== Bacteroides thetaiotaomicron rplC (Large ribosomal subunit protein uL3) ==

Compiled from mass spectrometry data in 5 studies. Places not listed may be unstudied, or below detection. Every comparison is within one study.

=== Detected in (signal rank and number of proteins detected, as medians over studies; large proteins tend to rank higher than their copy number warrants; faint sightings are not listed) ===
* cultured cells (Bacteroides thetaiotaomicron with Agathobacter rectalis); rank 27 of 2000 (1 study)
* cultured cells; rank 37 of 1900 (4 studies, 22 to 280)

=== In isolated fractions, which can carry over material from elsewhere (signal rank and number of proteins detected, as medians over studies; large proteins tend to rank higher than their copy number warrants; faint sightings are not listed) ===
* cultured cells, membranes; rank 84 of 3200 (1 study)

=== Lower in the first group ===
* egg-white protein vs glucose as sole carbon source [Bacteroides thetaiotaomicron VPI-5482 cultures in minimal medium]: 2.2-fold (n=3)
* mucin vs glucose as sole carbon source [Bacteroides thetaiotaomicron VPI-5482 cultures in minimal medium]: 1.9-fold (n=3)
* soy protein vs glucose as sole carbon source [Bacteroides thetaiotaomicron VPI-5482 cultures in minimal medium]: 2.1-fold (n=3)
* egg-white protein vs yeast protein as sole carbon source [Bacteroides thetaiotaomicron VPI-5482 cultures in minimal medium]: 1.7-fold (n=4)